# Rattus norvegicus Rps25 – Small ribosomal subunit protein eS25 [P62853]

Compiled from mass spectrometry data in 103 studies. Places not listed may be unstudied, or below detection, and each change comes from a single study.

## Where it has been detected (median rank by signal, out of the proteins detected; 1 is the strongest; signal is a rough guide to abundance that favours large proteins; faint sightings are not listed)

heart primordium [no. 38 of 7200 (1 study)]
primitive heart tube [no. 51 of 7100 (1 study)]
submandibular gland [no. 90 of 4700 (1 study)]
kidney tubules [no. 130 of 5900 (1 study)]
spleen [no. 90 of 2600 (1 study)]
glomerulus [no. 160 of 6200 (1 study)]
RCS cells [no. 130 of 3400 (1 study)]
INS-1 cells [no. 170 of 5000 (1 study)]
bone marrow mesenchymal stromal cells [no. 210 of 7300 (1 study)]
Sertoli cells [no. 200 of 4400 (1 study)]
oligodendrocyte precursor cells [no. 190 of 3400 (1 study)]
cultured neuronal cells [no. 270 of 6300 (1 study)]
INS-1 832/13 cells [no. 200 of 3200 (1 study)]
INS-1E cells [no. 330 of 6300 (2 studies, 71 to 590)]
testis [no. 230 of 3000 (4 studies, 150 to 510)]
astrocytes [no. 200 of 2200 (2 studies, 140 to 270)]
PC12 cells [no. 270 of 3600 (3 studies, 160 to 280)]
blood [no. 170 of 1400 (1 study)]
kidney [no. 300 of 4000 (6 studies, 140 to 600)]
prostate [no. 300 of 3900 (1 study)]
atrial cardiomyocytes [no. 360 of 4400 (1 study)]
liver [no. 310 of 3300 (11 studies, middle half 180 to 490)]
spermatocytes [no. 390 of 4300 (1 study)]
cardiomyocytes [no. 350 of 3500 (4 studies, 100 to 580)]
cortical neurons [no. 340 of 3300 (2 studies, 250 to 440)]
lung [no. 440 of 5100 (3 studies, 200 to 550)]
cardiac fibroblasts [no. 320 of 2800 (1 study)]
cerebellum molecular layer [no. 460 of 5100 (1 study)]
trigeminal ganglion [no. 470 of 4800 (1 study)]
cerebellar white matter [no. 480 of 4900 (1 study)]
brain [no. 400 of 3200 (7 studies, 140 to 840)]
skeletal muscle [no. 360 of 2600 (2 studies, 240 to 480)]
spermatids [no. 470 of 4200 (1 study)]
periodontal ligament [no. 180 of 600 (1 study)]
primary hepatocytes [no. 360 of 2200 (1 study)]
heart [no. 490 of 4000 (11 studies, middle half 370 to 1000)]
C6 cells [no. 260 of 1100 (2 studies, 220 to 290)]
lateral septum [no. 500 of 3800 (1 study)]
spinal cord [no. 730 of 5500 (4 studies, 190 to 1500)]
muscle [no. 400 of 1400 (1 study)]
ependymal cells [no. 380 of 1100 (1 study)]
NR8383 macrophages [no. 440 of 1300 (1 study)]
nucleus accumbens [no. 930 of 5900 (2 studies, 900 to 960)]
heart left ventricle [no. 710 of 3300 (4 studies, 340 to 1800)]
heart ventricle [no. 590 of 2100 (1 study)]
NR8383 cells [no. 800 of 3700 (2 studies, 400 to 1200)]
tibialis anterior muscle [no. 350 of 640 (1 study)]
liver microtissues [no. 450 of 880 (1 study)]
left ventricle [no. 1200 of 5400 (1 study)]
hippocampus [no. 1100 of 4200 (10 studies, middle half 790 to 1500)]
bronchoalveolar lavage fluid [no. 580 of 1100 (1 study)]
cochlea [no. 830 of 2000 (1 study)]
right ventricle [no. 1300 of 5300 (1 study)]
biotube graft [no. 740 of 1600 (1 study)]
medial amygdala [no. 1300 of 4500 (1 study)]
medial prefrontal cortex [no. 1300 of 4500 (1 study)]
left atrium [no. 1500 of 5600 (1 study)]
right atrium [no. 1600 of 5700 (1 study)]
neocortex [no. 1300 of 3300 (1 study)]
ovary [no. 1100 of 2400 (1 study)]
spinal dorsal horn [no. 970 of 1700 (1 study)]
neurointermediate lobe of pituitary [no. 2100 of 7400 (2 studies, 1500 to 2600)]
colon [no. 1100 of 1800 (1 study)]
frontal cortex [no. 1900 of 5800 (2 studies, 1500 to 2300)]

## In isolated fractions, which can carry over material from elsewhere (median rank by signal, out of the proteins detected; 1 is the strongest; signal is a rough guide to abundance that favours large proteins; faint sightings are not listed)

INS-1E cells, nucleus [no. 62 of 9300 (1 study)]
INS-1E cells, membranes [no. 62 of 9300 (1 study)]
INS-1E cells, cytoplasm [no. 180 of 6800 (1 study)]
forebrain, nucleus [no. 140 of 850 (1 study)]
PC12 cells, culture medium [no. 230 of 1900 (1 study)]
brain, synaptic vesicles [no. 360 of 3200 (1 study)]
spermatids, manchette [no. 310 of 1700 (1 study)]
liver, microsomes [no. 720 of 5400 (1 study)]
right ventricle, mitochondria [no. 560 of 2500 (1 study)]
cultured neuronal cells, culture medium [no. 720 of 2900 (1 study)]
L6 myoblasts, membranes [no. 1200 of 6200 (1 study)]

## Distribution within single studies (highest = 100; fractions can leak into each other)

liver 100, spleen 79, skeletal muscle 53, kidney 52, down to brain 31
liver 100, testis 66, kidney 62, brain 40
fractions of INS-1E cells: nucleus 100, membranes 57, whole 46, cytoplasm 39

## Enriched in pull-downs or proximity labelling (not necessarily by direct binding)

pull-downs from primary rat cortical neuron cultures | Lys63-ubiquitin pull-down vs control pull-down | 90-fold (n=3)

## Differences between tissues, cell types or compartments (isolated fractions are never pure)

Rattus norvegicus brain | synaptic vesicle fraction vs synaptosome fraction | 1.8-fold higher (n=3)
Rattus norvegicus | brain vs liver | 2.3-fold lower (n=3)
femoral bone tissue of rats | defect callus with scaffold vs contralateral bone, diabetic rats, 21 days | 1.9-fold higher (n=4)
Rattus norvegicus INS-1E cells | cytoplasm vs total lysate | 1.8-fold lower (n=3)
Rattus norvegicus INS-1E cells | nucleus vs total lysate | 2.1-fold higher (n=3)
Rattus norvegicus | kidney vs liver | 1.6-fold lower (n=3)
heart tissue of rats | left atrium vs left ventricle | 1.6-fold lower (n=3)
Rattus norvegicus | liver vs brain | 3-fold higher (n=8, technical repeats)
Rattus norvegicus | skeletal muscle vs liver, both fresh frozen | 3.3-fold lower (n=4)
Rattus norvegicus | testis vs liver, both fresh frozen | 2.3-fold lower (n=4)